## Triticum aestivum LOC123143960 (Ubiquitin thioesterase OTU)

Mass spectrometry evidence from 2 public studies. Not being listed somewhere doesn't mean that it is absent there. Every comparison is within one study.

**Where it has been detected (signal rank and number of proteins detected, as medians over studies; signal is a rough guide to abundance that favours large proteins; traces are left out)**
- leaf; rank 910 of 4100 (1 study)
- root; rank 2700 of 6100 (1 study)

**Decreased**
- drought (20% PEG-6000, 8 days) vs control — leaves of hydroponically grown wheat seedlings (cultivar Leningradskaya 6) — 1.4× (n=3)